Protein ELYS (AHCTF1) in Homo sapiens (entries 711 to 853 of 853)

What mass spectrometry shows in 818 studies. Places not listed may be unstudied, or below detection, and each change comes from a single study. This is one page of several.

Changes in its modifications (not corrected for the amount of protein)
* S1232 phosphorylation (Q8WYP5): human MCF7 breast cancer cells | EGF 5 nM (10 min) vs unstimulated in TAMR cells | 4.1× higher (n=3)
* S1232 phosphorylation (Q8WYP5): human OVCAR5 ovarian cancer cells | cisplatin for 24 h vs untreated, V5-CT45 cells | 2.1× lower (n=4)
* S1232 phosphorylation (Q8WYP5): human PANC-1 pancreatic carcinoma cells | vvDD-IL2 vaccinia virus infection vs mock | 1.4× higher (n=4)
* S1232 phosphorylation (Q8WYP5): human retinal pigment epithelial cells | okadaic acid vs untreated | 2.8× higher (n=3)
* S1232 phosphorylation (Q8WYP5): human RPE-1 retinal pigment epithelial cells | DYRK1A(WT)-SFB overexpression vs parental | 2× lower (n=4)
* S1232 phosphorylation (Q8WYP5): human RPE-1 retinal pigment epithelial cells | kinase-dead DYRK1A(K188R)-SFB vs wild-type DYRK1A-SFB overexpression | 2.3× higher (n=4)
* S1232 phosphorylation (Q8WYP5): human skin-derived mast cells cultured from skin | SCF (8 min) vs untreated | quantified only in SCF 8 min (n=3)
* S1232 phosphorylation (Q8WYP5): human skin-derived mast cells cultured from skin | SCF (30 min) vs untreated | quantified only in SCF 30 min (n=3)
* S1232 phosphorylation (Q8WYP5): human skin-derived mast cells cultured from foreskin tissue | SCF (8 min) vs untreated | quantified only in SCF 8 min (n=3)
* S1232 phosphorylation (Q8WYP5): human skin-derived mast cells cultured from foreskin tissue | SCF (30 min) vs untreated | quantified only in SCF 30 min (n=3)
* S1232 phosphorylation (Q8WYP5): human pluripotent stem cells differentiating into cerebral organoids | 8 days vs 0 min of differentiation | 1.4× lower (n=4)
* S1232 phosphorylation (Q8WYP5): human SW837 colorectal cancer cells | MRTX1257 (24 h) vs DMSO | 1.5× lower (n=4)
* S1250 phosphorylation (Q8WYP5): human ML-1 cells | 10% serum (10 min) vs untreated | 4× higher (n=4)
* S1250 phosphorylation (Q8WYP5): human PANC-1 pancreatic carcinoma cells | vvDD-IL2 vaccinia virus infection vs mock | 1.8× lower (n=4)
* S1278 phosphorylation (Q8WYP5): human cardiac myocytes (HCM) in culture | 10% serum (10 min) vs untreated | 5.6× higher (n=4)
* S1278 phosphorylation (Q8WYP5): human DLD-1 cells | 10% serum (10 min) vs untreated | 14× higher (n=4)
* S1278 phosphorylation (Q8WYP5): human HaCaT cells | 10% serum (10 min) vs untreated | 25× higher (n=4)
* S1278 phosphorylation (Q8WYP5): human ML-1 cells | 10% serum (10 min) vs untreated | 2.1× higher (n=4)
* S1283 phosphorylation (Q8WYP5): human 5637 bladder cancer cells | hypoxia and glucose deprivation vs normoxia and glucose-replete | 2.7× lower (n=3)
* S1283 phosphorylation (Q8WYP5): human BL-2 Burkitt lymphoma cells | 30 min anti-IgM stimulation vs unstimulated, both with DMSO solvent | 1.3× lower (n=2)
* S1283 phosphorylation (Q8WYP5): human NCI-H358 lung cancer cells | MRTX1257 (24 h) vs DMSO | 2.6× lower (n=4)
* S1283 phosphorylation (Q8WYP5): human MIA PaCa-2 pancreatic cancer cells | MRTX1257 (24 h) vs DMSO | 2.5× lower (n=4)
* S1283 phosphorylation (Q8WYP5): human OVCAR5 ovarian cancer cells | cisplatin for 24 h vs untreated, V5 control cells | 1.7× lower (n=4)
* S1283 phosphorylation (Q8WYP5): human PANC-1 pancreatic carcinoma cells | vvDD-IL2 vaccinia virus infection vs mock | 1.4× lower (n=4)
* S1283 phosphorylation (Q8WYP5): human SW837 colorectal cancer cells | MRTX1257 (24 h) vs DMSO | 1.6× lower (n=4)
* S1283 phosphorylation (Q8WYP5): human U2OS osteosarcoma cells | ionizing irradiation vs untreated, RNA-Bee lysis | 2.6× lower (n=3)
* S1295 phosphorylation (Q8WYP5): human SU-DHL-4 cells | additional 10% serum (10 min) vs untreated | 4.5× higher (n=4)
* S1297 phosphorylation (Q8WYP5): human RPE-1 retinal pigment epithelial cells | kinase-dead DYRK1A(K188R)-SFB vs wild-type DYRK1A-SFB overexpression | 2.4× higher (n=4)
* S1402 phosphorylation (Q8WYP5): human PANC-1 pancreatic carcinoma cells | vvDD-IL2 vaccinia virus infection vs mock | 1.6× higher (n=4)
* S1402 phosphorylation (Q8WYP5): human WM239a melanoma cells stably transfected with empty vector | 100 nM trametinib (2 h) vs DMSO | 13× higher (n=4)
* S1437 phosphorylation (Q8WYP5): human PANC-1 pancreatic carcinoma cells | vvDD-IL2 vaccinia virus infection vs mock | 1.4× higher (n=4)
* S1513 phosphorylation (Q8WYP5): human OVCAR5 ovarian cancer cells | cisplatin for 24 h vs untreated, V5 control cells | 2.1× lower (n=4)
* S1513 phosphorylation (Q8WYP5): human OVCAR5 ovarian cancer cells | cisplatin for 24 h vs untreated, V5-CT45 cells | 2.1× lower (n=4)
* S1533 phosphorylation (Q8WYP5): human 59M ovarian cancer cells | CT45 siRNA vs control siRNA, carboplatin | 2.2× lower (n=4)
* S1533 phosphorylation (Q8WYP5): human SW837 colorectal cancer cells | MRTX1257 (24 h) vs DMSO | 1.3× lower (n=4)
* S1533 phosphorylation (Q8WYP5): human SW837 colorectal cancer cells | MRTX1257 (72 h) vs DMSO | 1.5× lower (n=4)
* S1541 phosphorylation (Q8WYP5): human NCI-H358 lung cancer cells | MRTX1257 (24 h) vs DMSO | 1.4× lower (n=4)
* S1541 phosphorylation (Q8WYP5): human MIA PaCa-2 pancreatic cancer cells | MRTX1257 (24 h) vs DMSO | 1.8× lower (n=4)
* S1541 phosphorylation (Q8WYP5): human OVCAR5 ovarian cancer cells | cisplatin for 24 h vs untreated, V5 control cells | 2× lower (n=4)
* S1541 phosphorylation (Q8WYP5): human OVCAR5 ovarian cancer cells | cisplatin for 24 h vs untreated, V5-CT45 cells | 2.6× lower (n=4)
* S1541 phosphorylation (Q8WYP5): human PANC-1 pancreatic carcinoma cells | vvDD-IL2 vaccinia virus infection vs mock | 1.3× lower (n=4)
* S1541 phosphorylation (Q8WYP5): human retinal pigment epithelial cells | USP7 inhibitor (2 h) vs untreated | 1.4× lower (n=3)
* S1541 phosphorylation (Q8WYP5): human retinal pigment epithelial cells | USP7 inhibitor (4 h) vs untreated | 1.5× lower (n=2)
* S1541 phosphorylation (Q8WYP5): human RPE1 epithelial cells | DYRK1B-SFB overexpression (doxycycline, 36 h) vs DYRK1B control line | 1.6× lower (n=2)
* S1541 phosphorylation (Q8WYP5): human RPE-1 retinal pigment epithelial cells | DYRK1A(WT)-SFB overexpression vs parental | 2.8× lower (n=4)
* S1541 phosphorylation (Q8WYP5): human RPE-1 retinal pigment epithelial cells | kinase-dead DYRK1A(K188R)-SFB vs wild-type DYRK1A-SFB overexpression | 2.3× higher (n=4)
* S1541 phosphorylation (Q8WYP5): human pluripotent stem cells differentiating into cerebral organoids | 4 days vs 0 min of differentiation | 1.4× lower (n=4)
* S1541 phosphorylation (Q8WYP5): human pluripotent stem cells differentiating into cerebral organoids | 8 days vs 0 min of differentiation | 1.7× lower (n=4)
* S1541 phosphorylation (Q8WYP5): human SW837 colorectal cancer cells | MRTX1257 (24 h) vs DMSO | 1.4× lower (n=4)
* S1541 phosphorylation (Q8WYP5): human SW837 colorectal cancer cells | MRTX1257 (72 h) vs DMSO | 2× lower (n=4)
* S1541 phosphorylation (Q8WYP5): human U251 glioblastoma cells | 10 µM ALGERNON (72 h) vs untreated | 1.6× higher (n=4)
* S1846 phosphorylation (Q8WYP5): human pancreatic ductal adenocarcinoma cells | copanlisib (24 h) vs vehicle control (24 h) | 1.9× lower (n=3)
* S1847 phosphorylation (Q8WYP5): human pancreatic ductal adenocarcinoma cells | copanlisib (24 h) vs vehicle control (24 h) | 2.2× lower (n=3)
* S1847 phosphorylation (Q8WYP5): human pancreatic ductal adenocarcinoma cells | copanlisib plus subasumstat (24 h) vs vehicle control (24 h) | 1.8× lower (n=3)
* S1878 phosphorylation (Q8WYP5): human PANC-1 pancreatic carcinoma cells | vvDD-IL2 vaccinia virus infection vs mock | 1.4× higher (n=4)
* S1878 phosphorylation (Q8WYP5): human retinal pigment epithelial cells | okadaic acid vs untreated | 2.1× higher (n=3)
* S1884 phosphorylation (Q8WYP5): human HaCaT cells | 10% serum (10 min) vs untreated | 45× higher (n=4)
* S1884 phosphorylation (Q8WYP5): human ML-1 cells | 10% serum (10 min) vs untreated | 2× higher (n=4)
* S1884 phosphorylation (Q8WYP5): human retinal pigment epithelial cells | USP7 inhibitor (2 h) vs untreated | 1.7× higher (n=3)
* S1884 phosphorylation (Q8WYP5): human retinal pigment epithelial cells | USP7 inhibitor (4 h) vs untreated | 1.8× higher (n=2)
* S1884 phosphorylation (Q8WYP5): human retinal pigment epithelial cells | okadaic acid vs untreated | 1.7× higher (n=3)
* S1884 phosphorylation (Q8WYP5): human RPE1 epithelial cells | DYRK1B-SFB overexpression (doxycycline, 36 h) vs DYRK1B control line | 1.3× higher (n=2)
* S1898 phosphorylation (Q8WYP5): human BL-2 Burkitt lymphoma cells | 30 min anti-IgM stimulation vs unstimulated, both with DMSO solvent | 1.9× lower (n=2)
* S1898 phosphorylation (Q8WYP5): human NCI-H358 lung cancer cells | MRTX1257 (24 h) vs DMSO | 1.9× lower (n=4)
* S1898 phosphorylation (Q8WYP5): human MIA PaCa-2 pancreatic cancer cells | MRTX1257 (24 h) vs DMSO | 1.8× lower (n=4)
* S1898 phosphorylation (Q8WYP5): human RPE-1 retinal pigment epithelial cells | DYRK1A(WT)-SFB overexpression vs parental | 2.5× lower (n=4)
* S1898 phosphorylation (Q8WYP5): human RPE-1 retinal pigment epithelial cells | kinase-dead DYRK1A(K188R)-SFB vs wild-type DYRK1A-SFB overexpression | 2.3× higher (n=4)
* S1898 phosphorylation (Q8WYP5): human U251 glioblastoma cells | 10 µM ALGERNON (72 h) vs untreated | 1.7× higher (n=4)
* S1925 phosphorylation (Q8WYP5): human skin-derived mast cells cultured from skin | SCF (8 min) vs untreated | 2.5× higher (n=3)
* S1925 phosphorylation (Q8WYP5): human skin-derived mast cells cultured from skin | SCF (30 min) vs untreated | 1.9× higher (n=3)
* S1925 phosphorylation (Q8WYP5): human skin-derived mast cells cultured from foreskin tissue | SCF (8 min) vs untreated | 2.5× higher (n=3)
* S1925 phosphorylation (Q8WYP5): human skin-derived mast cells cultured from foreskin tissue | SCF (30 min) vs untreated | 1.9× higher (n=3)
* S1944 phosphorylation (Q8WYP5): human MIA PaCa-2 pancreatic cancer cells | MRTX1257 (24 h) vs DMSO | 1.3× lower (n=4)
* S1944 phosphorylation (Q8WYP5): human RPE1 epithelial cells | DYRK1B-SFB overexpression (doxycycline, 36 h) vs DYRK1B control line | 1.6× lower (n=2)
* S1944 phosphorylation (Q8WYP5): human SW-480 colorectal adenocarcinoma cells | LB-100 (4 µM, 12 h) vs untreated | 1.5× lower (n=4)
* S1996 phosphorylation (Q8WYP5): human retinal pigment epithelial cells | USP7 inhibitor (2 h) vs untreated | 1.4× lower (n=3)
* S1996 phosphorylation (Q8WYP5): human retinal pigment epithelial cells | okadaic acid vs untreated | 1.6× lower (n=3)
* S2039 phosphorylation (Q8WYP5): human BT-474 cells | 10% serum (10 min) vs untreated | 25× lower (n=4)
* S2043 phosphorylation (Q8WYP5): human MIA PaCa-2 cells | 10% serum (10 min) vs untreated | 4.2× higher (n=4)
* S2060 phosphorylation (Q8WYP5): human pancreatic ductal adenocarcinoma cells | copanlisib plus subasumstat (24 h) vs vehicle control (24 h) | 1.7× lower (n=3)
* S2063 phosphorylation (Q8WYP5): human cardiac myocytes (HCM) in culture | 10% serum (10 min) vs untreated | 16× higher (n=4)
* S2063 phosphorylation (Q8WYP5): human DLD-1 cells | 10% serum (10 min) vs untreated | 51× higher (n=4)
* S2063 phosphorylation (Q8WYP5): human HepG2 cells | 10% serum (10 min) vs untreated | 3.3× higher (n=4)
* S2063 phosphorylation (Q8WYP5): human ML-1 cells | 10% serum (10 min) vs untreated | 3.7× higher (n=4)
* S2065 phosphorylation (Q8WYP5): human SW-480 colorectal adenocarcinoma cells | LB-100 (4 µM, 12 h) vs untreated | 1.5× higher (n=4)
* S2089 phosphorylation (Q8WYP5): human RPE-1 retinal pigment epithelial cells | DYRK1A(WT)-SFB overexpression vs parental | 1.9× lower (n=4)
* S2089 phosphorylation (Q8WYP5): human RPE-1 retinal pigment epithelial cells | kinase-dead DYRK1A(K188R)-SFB vs wild-type DYRK1A-SFB overexpression | 2.1× higher (n=4)
* S2120 phosphorylation (Q8WYP5): human A549 cells | HBSS starvation (1 h) vs fed DMEM | 2.7× lower (n=6)
* S2120 phosphorylation (Q8WYP5): human BL-2 Burkitt lymphoma cells | 30 min anti-IgM stimulation vs unstimulated, both with DMSO solvent | 2.4× lower (n=2)
* S2120 phosphorylation (Q8WYP5): human MIA PaCa-2 pancreatic cancer cells | MRTX1257 (24 h) vs DMSO | 1.9× lower (n=4)
* S2120 phosphorylation (Q8WYP5): human pluripotent stem cells differentiating into cerebral organoids | 8 days vs 0 min of differentiation | 1.5× lower (n=4)
* S2154 phosphorylation (Q8WYP5): human PANC-1 pancreatic carcinoma cells | vvDD-IL2 vaccinia virus infection vs mock | 1.3× lower (n=4)
* S2181 phosphorylation (Q8WYP5): human BL-2 Burkitt lymphoma cells | 30 min anti-IgM stimulation vs unstimulated, both with DMSO solvent | 2.2× lower (n=2)
* S2181 phosphorylation (Q8WYP5): human pluripotent stem cells differentiating into cerebral organoids | 8 days vs 0 min of differentiation | 1.5× higher (n=4)
* S2212 phosphorylation (Q8WYP5): human A549 cells | HBSS starvation (1 h) vs fed DMEM | 1.9× lower (n=6)
* S2212 phosphorylation (Q8WYP5): human ACHN kidney cancer cells with RICTOR shRNA vs human ACHN kidney cancer cells with scrambled shRNA | RICTOR shRNA vs scrambled shRNA, both not irradiated | 2.4× higher (n=4)
* S2212 phosphorylation (Q8WYP5): human BL-2 Burkitt lymphoma cells | 30 min anti-IgM stimulation vs unstimulated, both with DMSO solvent | 1.7× lower (n=2)
* S2212 phosphorylation (Q8WYP5): human DLD-1 cells | 10% serum (10 min) vs untreated | 1.6× higher (n=4)
* S2212 phosphorylation (Q8WYP5): human ML-1 cells | 10% serum (10 min) vs untreated | 56× higher (n=4)
* S2212 phosphorylation (Q8WYP5): human skin-derived mast cells cultured from skin | SCF (30 min) vs untreated | quantified only in SCF 30 min (n=3)
* S2212 phosphorylation (Q8WYP5): human skin-derived mast cells cultured from foreskin tissue | SCF (30 min) vs untreated | quantified only in SCF 30 min (n=3)
* S2212 phosphorylation (Q8WYP5): human SW-480 colorectal adenocarcinoma cells | LB-100 (4 µM, 12 h) vs untreated | 1.8× higher (n=4)
* S2222 phosphorylation (Q8WYP5): human BL-2 Burkitt lymphoma cells | 30 min anti-IgM stimulation vs unstimulated, both with DMSO solvent | 1.3× lower (n=2)
* S2222 phosphorylation (Q8WYP5): human RPE1 epithelial cells | DYRK1B-SFB overexpression (doxycycline, 36 h) vs DYRK1B control line | 1.6× higher (n=2)
* S2222 and/or S2226 phosphorylation (Q8WYP5): human ACHN kidney cancer cells with RICTOR shRNA | ionizing irradiation vs not irradiated, RICTOR knockdown | 4.6× lower (n=4)
* S2222 and/or S2226 phosphorylation (Q8WYP5): human OVCAR5 ovarian cancer cells | cisplatin for 24 h vs untreated, V5-CT45 cells | 1.5× higher (n=4)
* S2226 phosphorylation (Q8WYP5): human A549 cells | HBSS starvation (1 h) vs fed DMEM | 4.9× lower (n=6)
* S2226 phosphorylation (Q8WYP5): human A549 cells | rapamycin (1 h) vs untreated in DMEM | 3.2× lower (n=6)
* S2226 phosphorylation (Q8WYP5): human HCT116 cells | Salmonella infection (2 h) vs uninfected | 2.8× lower (n=3)
* S2226 phosphorylation (Q8WYP5): human pancreatic ductal adenocarcinoma cells | copanlisib (24 h) vs vehicle control (24 h) | 2.4× lower (n=3)
* S2226 phosphorylation (Q8WYP5): human pancreatic ductal adenocarcinoma cells | copanlisib plus subasumstat (24 h) vs vehicle control (24 h) | 2.3× lower (n=3)
* S2226 phosphorylation (Q8WYP5): human RPE-1 retinal pigment epithelial cells | DYRK1A(WT)-SFB overexpression vs parental | 2.7× lower (n=4)
* S2226 phosphorylation (Q8WYP5): human RPE-1 retinal pigment epithelial cells | kinase-dead DYRK1A(K188R)-SFB vs wild-type DYRK1A-SFB overexpression | 2.7× higher (n=4)
* S509 phosphorylation (Q8WYP5): human Jurkat T cells | activation for 18 h vs unstimulated | 2.2× lower (n=3)
* S509 phosphorylation (Q8WYP5): mononuclear cells from acute myeloid leukemia patient blood, snap-frozen | overnight delay vs direct processing, both snap-frozen | quantified only in overnight, snap-frozen (n=2)
* S528 phosphorylation (Q8WYP5): human BL-2 Burkitt lymphoma cells | 30 min anti-IgM stimulation vs unstimulated, both with DMSO solvent | 1.8× higher (n=2)
* S528 phosphorylation (Q8WYP5): human Jurkat T cells | activation for 6 h vs unstimulated | 1.6× higher (n=3)
* S528 phosphorylation (Q8WYP5): human Jurkat T cells | activation for 18 h vs unstimulated | 2.4× higher (n=3)
* S528 phosphorylation (Q8WYP5): human MIA PaCa-2 pancreatic cancer cells | MRTX1257 (24 h) vs DMSO | 1.4× lower (n=4)
* S528 phosphorylation (Q8WYP5): human skin-derived mast cells cultured from skin | SCF (30 min) vs untreated | 2.9× higher (n=3)
* S528 phosphorylation (Q8WYP5): human skin-derived mast cells cultured from foreskin tissue | SCF (30 min) vs untreated | 2.9× higher (n=3)
* S528 phosphorylation (Q8WYP5): human SW837 colorectal cancer cells | MRTX1257 (24 h) vs DMSO | 1.4× lower (n=4)
* T1105 phosphorylation (Q8WYP5): human PANC-1 pancreatic carcinoma cells | vvDD-IL2 vaccinia virus infection vs mock | 1.7× lower (n=4)
* T1210 phosphorylation (Q8WYP5): human 59M ovarian cancer cells | CT45 siRNA vs control siRNA, untreated | 2× higher (n=4)
* T1210 phosphorylation (Q8WYP5): human SH-SY5Y neuroblastoma cells, serum-starved for 4 h | insulin (10 nM, 15 min) vs unstimulated | 2.6× lower (n=5)
* T1210 phosphorylation (Q8WYP5): human SH-SY5Y neuroblastoma cells, serum-starved for 4 h | IGF-1 (10 nM, 15 min) vs unstimulated | 1.9× lower (n=6)
* T1210 phosphorylation (Q8WYP5): human SH-SY5Y neuroblastoma cells, serum-starved for 4 h | 1Ins analog (10 nM, 15 min) vs unstimulated | 1.9× lower (n=6)
* T1210+S1218+S1222 phosphorylation (Q8WYP5): human PC3 prostate cancer cells | 10 µM KBU2046 (4 h) vs vehicle | 1.8× lower (n=3)
* T1256 phosphorylation (Q8WYP5): human PANC-1 pancreatic carcinoma cells | vvDD-IL2 vaccinia virus infection vs mock | 2.2× lower (n=4)
* T1257 phosphorylation (Q8WYP5): human BL-2 Burkitt lymphoma cells | 30 min anti-IgM stimulation vs unstimulated, both with DMSO solvent | 1.7× lower (n=2)
* T1257 phosphorylation (Q8WYP5): human NCI-H358 lung cancer cells | MRTX1257 (24 h) vs DMSO | 3.2× lower (n=4)
* T1257 phosphorylation (Q8WYP5): human ML-1 cells | 10% serum (10 min) vs untreated | 2.2× lower (n=4)
* T1257 phosphorylation (Q8WYP5): human PANC-1 pancreatic carcinoma cells | vvDD-IL2 vaccinia virus infection vs mock | 1.6× lower (n=4)
* T1257 phosphorylation (Q8WYP5): human SW837 colorectal cancer cells | MRTX1257 (24 h) vs DMSO | 2.1× lower (n=4)
* T1369 phosphorylation (Q8WYP5): human MIA PaCa-2 pancreatic cancer cells | MRTX1257 (24 h) vs DMSO | 1.7× lower (n=4)
* T1369 phosphorylation (Q8WYP5): human pancreatic ductal adenocarcinoma cells | copanlisib plus subasumstat (24 h) vs vehicle control (24 h) | 2× lower (n=3)
* T1764 phosphorylation (Q8WYP5): human BL-2 Burkitt lymphoma cells | 30 min anti-IgM stimulation vs unstimulated, both with DMSO solvent | 1.7× lower (n=2)
* T1808 phosphorylation (Q8WYP5): human A549 cells | HBSS starvation (1 h) vs fed DMEM | 3.2× lower (n=6)
* T1808 phosphorylation (Q8WYP5): human BL-2 Burkitt lymphoma cells | 30 min anti-IgM stimulation vs unstimulated, both with DMSO solvent | 1.7× lower (n=2)
* T1808 phosphorylation (Q8WYP5): human HaCaT cells | 10% serum (10 min) vs untreated | 1.6× lower (n=4)
* T1808 phosphorylation (Q8WYP5): human OVCAR5 ovarian cancer cells | cisplatin for 24 h vs untreated, V5 control cells | quantified only in V5 cisplatin 24h (n=4)
* T1808 phosphorylation (Q8WYP5): human U251 glioblastoma cells | 10 µM ALGERNON (72 h) vs untreated | 1.6× higher (n=4)
* Y1091 phosphorylation (Q8WYP5): human DLD-1 cells | 10% serum (10 min) vs untreated | 3.7× higher (n=4)